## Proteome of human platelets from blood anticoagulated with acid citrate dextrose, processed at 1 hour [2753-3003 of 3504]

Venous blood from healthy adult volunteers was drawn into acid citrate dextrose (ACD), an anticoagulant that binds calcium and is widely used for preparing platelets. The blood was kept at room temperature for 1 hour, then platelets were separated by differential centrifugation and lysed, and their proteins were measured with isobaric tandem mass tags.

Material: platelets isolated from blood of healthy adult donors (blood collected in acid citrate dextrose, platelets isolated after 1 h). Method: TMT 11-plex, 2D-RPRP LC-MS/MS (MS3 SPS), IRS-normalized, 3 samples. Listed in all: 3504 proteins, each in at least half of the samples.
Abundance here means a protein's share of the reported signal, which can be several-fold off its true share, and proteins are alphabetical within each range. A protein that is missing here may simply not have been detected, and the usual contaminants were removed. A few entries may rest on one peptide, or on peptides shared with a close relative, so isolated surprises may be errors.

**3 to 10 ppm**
ABCC3
ABHD12
ABRACL
ACSBG1
ACTL6A
ACY1
AKAP10
ALG1
AMT
ANKLE2
ANKRD13A
ANP32A
APOC3
ARL8A
ATG2A
ATP9B
AUH
B4GALT1
BDH1
BGN
BMP2K
BORCS6
BRCC3
BSDC1
BST1
BTF3L4
C17orf75
CAMLG
CANT1
CASP8
CBFB
CCDC127
CCDC51
CCDC9B
CDK17
CETN2
CFHR2
CFI
CHMP7
CLEC11A
CLIC6
CMBL
COG3
COG5
COL6A3
COMMD2
COX7A2
COX7C
CRELD2
CTBS
CTSB
CUL9
CYP11B1
DAD1
DAZAP1
DDRGK1
DDX19A
DDX19B
DGKZ
DGLUCY
DIABLO
DMD
DNAJC1
DNAJC10
DOCK2
DUSP28
ECHDC1
EDF1
EEFSEC
EIF2B5
ELMOD2
EMC3
ENOSF1
EVI5L
EXOC3L2
EXOC6
F12
F2R
FAM111B
FARSA
FBXL20
FUS
GAMT
GBA1
GDAP1
GEMIN4
GEMIN5
GFM1
GLA
GLIPR2
GNPDA2
GOLT1B
GOPC
GORASP1
GRB10
GRPEL1
GSTM4
GSTT1
GSTT2
GUK1
H1-3
H2BC11
H4C1
HBG1
HDAC5
HEXIM2
HIKESHI
HNRNPA2B1
HSD17B8
HSPA4L
IFIT2
IGBP1
IGHD
IGHV3-74
IRS2
ISOC2
ITCH
ITPA
JCHAIN
KATNAL1
KATNB1
KLKB1
L2HGDH
LAMP2
LARP1B
LEMD2
LGALS12
LMF2
LPL
MFSD1
MGAT2
MGMT
MICAL3
MICU2
MIEF1
MIGA2
MLYCD
MMS19
MT-ND4
MTURN
MYH7B
NAGLU
NCLN
NDUFA11
NDUFA2
NEDD1
NHEJ1
NUBP2
OAS3
OCRL
OGT
OPA3
ORMDL3
PAFAH1B3
PAM16
PAOX
PARP9
PBLD
PCBD2
PCYOX1
PDE6C
PEF1
PEX19
PHACTR2
PIGB
PIK3C3
PLOD1
PNPLA6
PNPO
PPP1CC
PPP1R3D
PPP3CB
PRKAB2
PRKAR1B
PTER
PTGES3L
PUDP
PVALB
PXK
RAB27A
RAB6D
RABL3
RAD23A
RALBP1
REEP4
RFLNB
RHOT1
RICTOR
RMDN1
RNF123
RPE
RPL10A
RPL12
RPLP1
RPS3
RPS5
RPS6KB2
RYR2
SAMD9
SEC61B
SELENOT
SEPSECS
SF1
SHROOM4
SIRT3
SLC25A35
SLC2A1
SMAD4
SPG21
SPRYD7
SRM
STK38L
STON1
STRIP1
STX5
STX8
SUMF2
SYNGR2
TBC1D22A
TBC1D24
TDRD7
TDRKH
TECPR2
TGFBI
THEM6
THTPA
TMBIM1
TMEM167A
TMEM167B
TMEM50A
TMEM65
TMEM9
TMPPE
TMX4
TNK2
TOM1L1
TOR1A
TRAF2
TRAF6
TRAPPC5
TRIQK
TUBGCP4
TUT7
TVP23C
UBE3A
ULK3
UQCRH
WDR77
XK
YTHDC2
ZFYVE21